# Homo sapiens Ubiquitin-like protein ISG15 (ISG15) (entries 1 to 294 of 883)

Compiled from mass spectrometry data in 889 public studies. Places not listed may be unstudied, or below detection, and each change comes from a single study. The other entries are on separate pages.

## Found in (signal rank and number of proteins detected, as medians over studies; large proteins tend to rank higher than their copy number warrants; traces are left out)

• HFF-1 cells (Homo sapiens with Human betaherpesvirus 5) [rank 68 of 5100 (1 study)]
• LM3 cells [rank 94 of 5300 (1 study)]
• pancreatic ductal adenocarcinoma cells [rank 51 of 1400 (1 study)]
• AGS cells [rank 98 of 5300 (3 studies, 82 to 140)]
• prostate tumor orthograft (Homo sapiens with Mus musculus) [rank 100 of 3000 (1 study)]
• nasal epithelium ALI culture (Homo sapiens with Severe acute respiratory syndrome coronavirus 2) [rank 140 of 4300 (1 study)]
• THP-1 cells (Homo sapiens with Mycobacterium marinum) [rank 130 of 3100 (1 study)]
• MCF7-TR cells [rank 140 of 3100 (1 study)]
• BT40 cells [rank 190 of 4600 (1 study)]
• microglia [rank 250 of 7200 (1 study)]
• SiHa cells (Homo sapiens with Human papillomavirus type 16) [rank 220 of 3900 (1 study)]
• pancreatic cancer cell lines [rank 220 of 3500 (1 study)]
• upper respiratory tract swabs (Homo sapiens with Severe acute respiratory syndrome coronavirus 2) [rank 140 of 1200 (1 study)]
• SW1990 cells [rank 330 of 7000 (1 study)]
• head and neck squamous cell carcinoma tumor [rank 400 of 9200 (1 study)]
• HPNE cells [rank 310 of 4900 (1 study)]
• iPSC-derived neural stem cells (Homo sapiens with Dengue virus) [rank 180 of 1500 (1 study)]
• KURAMOCHI cells [rank 380 of 5100 (1 study)]
• RD cells [rank 500 of 7700 (2 studies, 450 to 540)]
• hCMEC/D3 cells [rank 430 of 5500 (2 studies, 260 to 590)]
• pericytes [rank 470 of 6500 (1 study)]
• meibomian gland carcinoma cells [rank 360 of 3800 (1 study)]
• tumor pericytes [rank 440 of 5600 (1 study)]
• PC-3 cells [rank 510 of 6400 (9 studies, middle half 400 to 740)]
• H441 cells [rank 570 of 7600 (3 studies, 540 to 3200)]
• valve interstitial cells [rank 570 of 7600 (1 study)]
• SaOS-2 cells [rank 490 of 5400 (2 studies, 310 to 670)]
• H1688 cells [rank 320 of 2200 (1 study)]
• CuFi-5 cells [rank 430 of 3700 (1 study)]
• NCI-H1975 cells [rank 520 of 5500 (2 studies, 450 to 600)]
• HPAF-II cells [rank 380 of 2700 (3 studies, 190 to 620)]
• JeKo-1 cells [rank 570 of 5500 (1 study)]
• LS1034 cells [rank 680 of 7900 (1 study)]
• triple-negative breast cancer cells [rank 360 of 2300 (1 study)]
• Panc 10.05 cells [rank 570 of 5500 (1 study)]
• WI-38 cells [rank 390 of 2500 (1 study)]
• A549 cells (Homo sapiens with Influenza A virus) [rank 670 of 7300 (2 studies, 420 to 930)]
• H1944 cells [rank 430 of 2700 (1 study)]
• nasal secretions [rank 320 of 1400 (1 study)]
• HPAC cells [rank 420 of 2400 (3 studies, 94 to 900)]
• MDA-MB-415 cells [rank 560 of 4000 (1 study)]
• DKFZ-BT40 cells [rank 670 of 5600 (1 study)]
• tumor interstitial fluid [rank 430 of 2200 (1 study)]
• NCI-H660 cells [rank 890 of 9500 (1 study)]
• BJ fibroblasts [rank 460 of 2500 (1 study)]
• THP-1 cells (Homo sapiens with Semliki Forest virus) [rank 670 of 4900 (1 study)]
• PL45 cells [rank 490 of 2500 (1 study)]
• HGEK-16 gingival keratinocytes (Homo sapiens with Aggregatibacter aphrophilus with Aggregatibacter actinomycetemcomitans) [rank 570 of 3300 (1 study)]
• PC-3 and PC-3M cells [rank 500 of 2600 (1 study)]
• HT-29 cells [rank 860 of 7500 (5 studies, 450 to 1400)]
• colon cancer cells [rank 780 of 6100 (1 study)]
• HGEK-16 gingival keratinocytes (Homo sapiens with Aggregatibacter aphrophilus) [rank 580 of 3300 (1 study)]
• ovarian tumor [rank 880 of 7300 (3 studies, 480 to 1600)]
• HFFF2 cells (Homo sapiens with Human betaherpesvirus 5) [rank 850 of 6800 (1 study)]
• N/TERT keratinocytes [rank 720 of 4700 (1 study)]
• OECM-1 cells [rank 860 of 6700 (1 study)]
• MUTZ-3 cells [rank 690 of 4200 (1 study)]
• olfactory mucosa [rank 640 of 3300 (1 study)]
• KM12C cells [rank 910 of 6800 (1 study)]
• HGEK-16 gingival keratinocytes [rank 620 of 3100 (1 study)]
• intracellular in epithelial cells (Pseudomonas aeruginosa with Homo sapiens) [rank 740 of 4200 (1 study)]
• pericytes (Homo sapiens with Human immunodeficiency virus 1 with Severe acute respiratory syndrome coronavirus 2) [rank 920 of 6500 (1 study)]
• intermediate monocytes [rank 730 of 4100 (1 study)]
• T-ALL cells [rank 990 of 7500 (1 study)]
• HGEK-16 gingival keratinocytes (Homo sapiens with Aggregatibacter actinomycetemcomitans) [rank 670 of 3300 (1 study)]
• SCC13 cells [rank 770 of 4400 (1 study)]
• T47D cells [rank 720 of 3800 (3 studies, 400 to 3200)]
• amnion [rank 550 of 2100 (1 study)]
• lung microvascular endothelial cells [rank 810 of 4600 (1 study)]
• Hs 766T cells [rank 590 of 2400 (2 studies, 320 to 870)]
• intrahepatic cholangiocarcinoma cell lines [rank 630 of 2700 (1 study)]
• JSQ-3 cells [rank 700 of 3300 (1 study)]
• OKF6/TERT1 cells [rank 800 of 4100 (1 study)]
• HCA2 fibroblasts [rank 560 of 2000 (1 study)]
• jejunal enterocytes [rank 980 of 6200 (1 study)]
• GAMG cells [rank 1100 of 7000 (2 studies, 860 to 1200)]
• MDA-MB-436 cells [rank 520 of 1600 (1 study)]
• IMR-90 cells [rank 1100 of 7500 (1 study)]
• BLM cells [rank 1200 of 7700 (1 study)]
• 22Rv1 cells [rank 940 of 5200 (7 studies, 400 to 1300)]
• jejunal mucosa [rank 1100 of 6400 (1 study)]
• skin fibroblasts [rank 840 of 4100 (7 studies, 210 to 1600)]
• pericytes (Homo sapiens with Severe acute respiratory syndrome coronavirus 2) [rank 1100 of 6500 (1 study)]
• fibroblasts (Homo sapiens with human cytomegalovirus) [rank 1100 of 6600 (1 study)]
• trophectoderm-like cells [rank 1200 of 8600 (1 study)]
• SNU-423 cells [rank 1100 of 6600 (1 study)]
• astrocytes (Homo sapiens with Severe acute respiratory syndrome coronavirus 2) [rank 1000 of 5600 (1 study)]
• OV81.2 cells [rank 1200 of 7200 (1 study)]
• HFE145 cells [rank 670 of 2400 (1 study)]
• BT-549 cells [rank 1100 of 5900 (4 studies, 470 to 3500)]
• stratum corneum [rank 820 of 3500 (1 study)]
• OE33 cells [rank 940 of 4600 (2 studies, 690 to 1200)]
• lymphoma cell lines [rank 1400 of 9100 (1 study)]
• 2102Ep cells [rank 800 of 3200 (1 study)]
• SCC61 cells [rank 820 of 3300 (1 study)]
• CD8+ T cell clones [rank 760 of 2800 (1 study)]
• pancreatic tumor [rank 1200 of 7600 (3 studies, 1100 to 3200)]
• HUVEC [rank 1200 of 6500 (5 studies, 680 to 3200)]
• AsPC-1 cells [rank 1200 of 6700 (1 study)]
• HCC38 cells [rank 450 of 960 (1 study)]
• HPDE cells [rank 740 of 2500 (1 study)]
• skull bone marrow [rank 970 of 4300 (1 study)]
• CD8+ T cells [rank 790 of 2900 (1 study)]
• CaOV3 cells [rank 1100 of 5000 (1 study)]
• DLD-1 cells [rank 980 of 4200 (8 studies, middle half 810 to 1200)]
• cancer-associated fibroblasts [rank 1200 of 6700 (2 studies, 910 to 1600)]
• pancreatic stroma [rank 690 of 2000 (1 study)]
• tonsil [rank 1100 of 5000 (1 study)]
• epidermis of skin equivalent [rank 950 of 3700 (1 study)]
• HMy2.C1R cells [rank 1400 of 7700 (1 study)]
• SeAx cells [rank 930 of 3500 (1 study)]
• MCF-7 cells [rank 1100 of 4600 (26 studies, middle half 680 to 1500)]
• SK-MEL-147 cells [rank 1400 of 8000 (1 study)]
• limbal epithelial stem cells [rank 1000 of 4100 (1 study)]
• LS180 cells [rank 1700 of 11000 (1 study)]
• pelvis bone marrow [rank 1200 of 5500 (1 study)]
• Jurkat cells [rank 1300 of 6200 (17 studies, middle half 770 to 1600)]
• monocytes (Homo sapiens with Zika virus) [rank 870 of 2800 (1 study)]
• Hs68 cells [rank 550 of 1200 (1 study)]
• Capan-2 cells [rank 990 of 3700 (2 studies, 960 to 1000)]
• ECRF24 cells [rank 950 of 3300 (1 study)]
• CD8+ CAR-T cells [rank 1300 of 6400 (1 study)]
• epidermal keratinocytes [rank 600 of 1300 (1 study)]
• vertebra bone marrow [rank 1200 of 5400 (1 study)]
• pancreatic ductal adenocarcinoma xenograft (Homo sapiens with Mus musculus) [rank 880 of 2800 (1 study)]
• stem cell-derived islets [rank 1100 of 4700 (1 study)]
• A549 cells (Homo sapiens with Influenza B virus) [rank 1200 of 5300 (1 study)]
• HFF-1 cells [rank 1200 of 5400 (3 studies, 880 to 2100)]
• ocular surface [rank 680 of 1600 (1 study)]
• MDA-MB-231 cells [rank 1100 of 4500 (33 studies, middle half 820 to 2300)]
• cancer cell lines [rank 1400 of 6900 (2 studies)]
• pancreatic tumor epithelium [rank 970 of 3200 (1 study)]
• breast tumor [rank 980 of 3200 (5 studies, 190 to 1700)]
• HaCaT cells [rank 1100 of 3900 (5 studies, 1000 to 2300)]
• lymphoblastoid cells [rank 1100 of 3600 (2 studies, 330 to 1800)]
• VL-17A cells [rank 1400 of 6100 (1 study)]
• Calu-3 cells (Homo sapiens with Severe acute respiratory syndrome coronavirus 2) [rank 1500 of 7400 (4 studies, 440 to 2300)]
• CD4+ CAR-T cells [rank 1300 of 5100 (1 study)]
• glioblastoma cells [rank 1300 of 5000 (6 studies, 680 to 4300)]
• SCC-25 cells [rank 1000 of 3300 (1 study)]
• Hep3B2.1-7 cells [rank 1500 of 6600 (1 study)]
• astrocytes (Homo sapiens with Human immunodeficiency virus 1 with Severe acute respiratory syndrome coronavirus 2) [rank 1300 of 5600 (1 study)]
• SD-1 cells [rank 1400 of 5700 (1 study)]
• macrophages [rank 1100 of 3600 (2 studies, 810 to 1400)]
• BxPC-3 cells [rank 1100 of 3300 (3 studies, 750 to 1100)]
• oral squamous cell carcinoma tissue [rank 750 of 1700 (1 study)]
• SGBS preadipocytes [rank 940 of 2600 (1 study)]
• lentoid bodies [rank 1700 of 8700 (1 study)]
• LPS141 cells [rank 1500 of 6600 (1 study)]
• OSU-CLL cells [rank 540 of 840 (1 study)]
• trophoblast stem cells [rank 1400 of 5200 (2 studies, 1200 to 1500)]
• H4 neuroglioma cells [rank 1100 of 3500 (1 study)]
• podocytes [rank 990 of 2700 (2 studies, 470 to 1500)]
• dental pulp stem cells [rank 1300 of 4400 (1 study)]
• A431/CCKBR cells [rank 1100 of 3500 (1 study)]
• bronchial epithelial cells (Homo sapiens with Severe acute respiratory syndrome coronavirus 2) [rank 1400 of 5400 (1 study)]
• mobilized peripheral blood CD34+ cells [rank 1800 of 8300 (1 study)]
• CD4+ T cells [rank 1700 of 7700 (3 studies, 1000 to 3400)]
• C3A cells [rank 1200 of 3400 (1 study)]
• iPSC-derived astrocytes (Homo sapiens with JC polyomavirus) [rank 1700 of 7600 (1 study)]
• RKO cells [rank 1500 of 5600 (8 studies, middle half 1200 to 2000)]
• SU.86.86 cells [rank 1800 of 7900 (1 study)]
• A2780 cells [rank 1700 of 7300 (3 studies, 1700 to 2700)]
• urothelial tumor cells [rank 1200 of 3700 (1 study)]
• ovarian carcinoma [rank 1300 of 4400 (1 study)]
• iPSC-derived neurons [rank 1500 of 5700 (2 studies, 800 to 2200)]
• cultured cancer cells [rank 1800 of 8300 (1 study)]
• astrocytes [rank 1300 of 4000 (3 studies, 980 to 2300)]
• placenta barrier model [rank 1700 of 7000 (1 study)]
• lung tumor [rank 1500 of 5700 (4 studies, 1200 to 2900)]
• LNCaP cells [rank 1400 of 5000 (8 studies, middle half 760 to 2600)]
• SupT1 cells [rank 970 of 2300 (1 study)]
• DAOY cells [rank 1600 of 5900 (2 studies, 1500 to 1600)]
• metastatic pancreatic ductal adenocarcinoma tumor [rank 1700 of 7000 (1 study)]
• OCI-Ly1 cells [rank 1800 of 7900 (1 study)]
• mammary epithelial and breast cancer cell lines [rank 1300 of 4300 (1 study)]
• epithelial cells [rank 1100 of 2900 (1 study)]
• A431 cells [rank 1600 of 6200 (4 studies, 720 to 2400)]
• HCT-15 cells [rank 1600 of 5900 (2 studies, 630 to 2500)]
• gastric cancer cell lines [rank 1800 of 7500 (1 study)]
• monocyte-derived macrophages [rank 1600 of 5700 (7 studies, 23 to 3100)]
• induced regulatory T cells [rank 1200 of 3500 (1 study)]
• SW620 cells [rank 1700 of 6700 (4 studies, 1500 to 2800)]
• urothelial tumoroids [rank 1300 of 3800 (1 study)]
• NB4 cells [rank 1500 of 4900 (2 studies, 320 to 2600)]
• iPSC-derived neural stem cells (Homo sapiens with Zika virus) [rank 810 of 1500 (1 study)]
• Ewing sarcoma cells [rank 1800 of 7300 (1 study)]
• peripheral blood mononuclear cells [rank 1700 of 6300 (3 studies, 1700 to 2200)]
• THP-1 macrophages [rank 1500 of 5200 (6 studies, 670 to 2700)]
• endometrial stromal cells [rank 750 of 1300 (1 study)]
• leukemic stem/progenitor cells [rank 1900 of 7800 (1 study)]
• cholangiocytes [rank 1800 of 7500 (1 study)]
• Panc-1 cells [rank 1700 of 6600 (5 studies, 980 to 3300)]
• H1792 cells [rank 1200 of 2900 (1 study)]
• glioma stem cells [rank 1600 of 5300 (2 studies, 1500 to 1600)]
• H1299 cells [rank 1800 of 7300 (3 studies, 750 to 4300)]
• SEM cells [rank 2000 of 8100 (1 study)]
• T24 cells [rank 1400 of 4400 (4 studies, 690 to 2100)]
• RD cells (Homo sapiens with Enterovirus A71) [rank 1100 of 2600 (1 study)]
• iPSC-derived macrophages [rank 1600 of 5300 (3 studies, 780 to 2000)]
• hepatocyte spheroids [rank 1200 of 3200 (3 studies, 1100 to 1600)]
• pancreatic cancer cells [rank 1600 of 5100 (2 studies, 1300 to 1900)]
• hepatocyte-like cells [rank 1300 of 3300 (1 study)]
• prostate cancer cells [rank 1900 of 7100 (3 studies, 310 to 4000)]
• C1R cells [rank 1100 of 2200 (1 study)]
• hESC-derived organoids [rank 1900 of 7200 (1 study)]
• NCI-H2030 cells [rank 1700 of 5600 (2 studies, 1300 to 2000)]
• metastatic tumor [rank 1000 of 2100 (1 study)]
• HCT116 cells [rank 1600 of 5400 (30 studies, middle half 1100 to 2000)]
• MDA-MB-231-LM2 cells [rank 1700 of 5600 (1 study)]
• iPSC-derived neural stem cells [rank 880 of 1500 (1 study)]
• kidney endothelial cells [rank 2100 of 8500 (1 study)]
• cytotrophoblast progenitor cells [rank 1200 of 2900 (1 study)]
• Caco-2 cells [rank 1700 of 5200 (5 studies, 1200 to 3000)]
• fibroblasts (Homo sapiens with Human betaherpesvirus 5) [rank 1900 of 6900 (1 study)]
• bronchial epithelial cells (Homo sapiens with Severe acute respiratory syndrome-related coronavirus) [rank 1700 of 5400 (1 study)]
• PNT1A cells [rank 1700 of 5300 (1 study)]
• exocrine pancreas parenchyma [rank 1200 of 2500 (1 study)]
• CCRF-CEM cells [rank 1400 of 3600 (1 study)]
• pancreatic tumor stroma [rank 1000 of 1900 (1 study)]
• iPSC-derived myoblasts [rank 1800 of 5700 (1 study)]
• pancreatic stellate cells [rank 1500 of 4200 (1 study)]
• SET-2 cells [rank 1800 of 5900 (1 study)]
• dermal fibroblasts [rank 1800 of 5700 (9 studies, middle half 1600 to 1900)]
• anterior lens capsule [rank 1800 of 5500 (1 study)]
• ACH-3P cells [rank 1200 of 2600 (1 study)]
• SKOV3-IP1 cells [rank 1900 of 6300 (1 study)]
• bronchial epithelial cells [rank 1800 of 5500 (1 study)]
• teratoma [rank 1400 of 3400 (1 study)]
• BT12 cells [rank 1200 of 2400 (1 study)]
• A673 cells [rank 1800 of 5900 (2 studies, 1600 to 2100)]
• HSC-6 cells [rank 1400 of 3200 (1 study)]
• platelets [rank 1500 of 3800 (2 studies, 1200 to 1800)]
• bladder cancer cell lines [rank 1700 of 4900 (1 study)]
• brainstem [rank 1600 of 4000 (1 study)]
• SK-N-SH cells (Homo sapiens with Japanese encephalitis virus) [rank 1400 of 3200 (1 study)]
• Huh1 cells [rank 1900 of 5900 (2 studies, 1200 to 2600)]
• olfactory bulb [rank 1400 of 3000 (2 studies, 980 to 1800)]
• skin organoid epidermis [rank 2100 of 7100 (1 study)]
• subcutaneous adipose tissue [rank 1600 of 3900 (3 studies, 1200 to 3100)]
• thymus [rank 1400 of 3100 (1 study)]
• memory T cells [rank 1900 of 5500 (1 study)]
• synovial fibroblasts [rank 1400 of 3200 (2 studies, 150 to 2700)]
• neutrophils [rank 1800 of 5000 (1 study)]
• umbilical vein endothelial cells [rank 1900 of 5600 (4 studies, 250 to 2700)]
• KM12SM cells [rank 2100 of 6700 (1 study)]
• MO3.13 cells [rank 1300 of 2600 (2 studies, 1100 to 1500)]
• CHME3 cells [rank 1600 of 3800 (1 study)]
• lung [rank 2200 of 7300 (4 studies, 970 to 2500)]
• bone marrow mesenchymal stromal cells [rank 2000 of 5800 (1 study)]
• femoral artery [rank 1600 of 3600 (1 study)]
• bone marrow plasma cells [rank 2000 of 5900 (1 study)]
• SQ20B cells [rank 1500 of 3200 (1 study)]
• LS174T cells [rank 1800 of 4700 (2 studies, 1400 to 2200)]
• CFPAC-1 cells [rank 1200 of 2200 (2 studies, 1100 to 1300)]
• DKFZ-BT66 cells [rank 2000 of 5700 (1 study)]
• PSN1 cells [rank 2500 of 8900 (1 study)]
• SW480 cells [rank 2300 of 7400 (6 studies, 940 to 3500)]
• DU145 cells [rank 2100 of 6200 (2 studies, 1600 to 2500)]
• blood outgrowth endothelial cells [rank 2400 of 8300 (1 study)]
• pelvis [rank 1900 of 5400 (1 study)]
• RH36 cells [rank 1700 of 4300 (1 study)]
• heart [rank 1400 of 2800 (1 study)]
• KG-1 cells [rank 2100 of 6000 (1 study)]
• RERF-LC-KJ cells [rank 1500 of 3300 (1 study)]
• N/TERT-1 keratinocytes [rank 2200 of 6900 (1 study)]
• T cells [rank 1600 of 3700 (5 studies, 360 to 2100)]
• midbrain organoids [rank 2100 of 6300 (1 study)]
• iPSC-derived cardiac cells [rank 2200 of 6800 (1 study)]
• endometrium [rank 1700 of 4000 (1 study)]
• visceral adipose tissue [rank 1300 of 2300 (1 study)]
• Huh7 cells [rank 2300 of 7400 (9 studies, middle half 1500 to 2900)]
• WM-266-4 cells [rank 1300 of 2500 (1 study)]
• bone marrow mesenchymal progenitor cells [rank 1600 of 3500 (1 study)]
• SF188 cells [rank 1400 of 2800 (1 study)]
• soleus muscle [rank 2100 of 5800 (1 study)]
• osteosarcoma cells [rank 2300 of 7100 (1 study)]
• iPSC-derived cardiomyocytes [rank 2100 of 6100 (6 studies, 1100 to 5400)]
• activated CD4+ T cells [rank 1600 of 3400 (1 study)]
• SK-OV-3 cells [rank 1800 of 4400 (4 studies, 1300 to 3200)]
• H4 cells [rank 2000 of 5100 (1 study)]
• MCF7 and T47D cells [rank 2400 of 7400 (1 study)]
• cardiac endothelial cells [rank 2500 of 8400 (1 study)]
• THP-1 cells [rank 2000 of 5100 (13 studies, middle half 690 to 2700)]
• hTERT-BJ-5ta fibroblasts [rank 1300 of 2300 (1 study)]
• H1975 cells [rank 1500 of 3000 (1 study)]
• ABC-1 cells [rank 1600 of 3300 (1 study)]
• iPSC-derived microglia [rank 2000 of 5000 (2 studies, 930 to 3000)]
• KGN cells [rank 1800 of 4100 (3 studies, 190 to 1900)]
• gingival fibroblasts (Homo sapiens with Human alphaherpesvirus 1) [rank 2000 of 5200 (1 study)]
• U2OS cells [rank 2100 of 5600 (10 studies, middle half 1800 to 3000)]
• HMEC-1 cells [rank 1600 of 3300 (1 study)]
• liver sinusoidal endothelial cells [rank 2300 of 6800 (1 study)]
• IGROV1 cells [rank 2000 of 5200 (1 study)]